Drosophila melanogaster PRL-1 phosphatase (PRL-1)

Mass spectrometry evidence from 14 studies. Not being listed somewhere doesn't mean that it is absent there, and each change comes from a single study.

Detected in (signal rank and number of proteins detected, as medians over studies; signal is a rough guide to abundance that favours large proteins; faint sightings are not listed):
- head [#970 of 4600 (4 studies, 510 to 1300)]
- midgut [#760 of 1900 (2 studies, 750 to 770)]
- whole body [#1200 of 4900 (2 studies, 970 to 1500)]
- larva [#1600 of 5100 (2 studies)]
- prepupa [#2100 of 6900 (1 study)]
- flight muscle [#1400 of 2200 (1 study)]
- testis [#2300 of 5700 (1 study)]
- S2R+ cells [#2200 of 4200 (1 study)]

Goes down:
- indirect flight muscles of adult Drosophila melanogaster; salm knockdown vs wild type: 2.3× (n=2)

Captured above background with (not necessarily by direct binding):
- streptavidin pull-downs of biotinylated proteins from flies with pan-neuronal expression of TurboID-Rab2; active TurboID-Rab2 Q65L vs inactive TurboID-Rab2 S20N: 5.3× (n=4)

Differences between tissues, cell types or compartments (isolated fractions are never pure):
- Drosophila melanogaster; jump muscle vs flight muscle: 2.3× lower (n=2)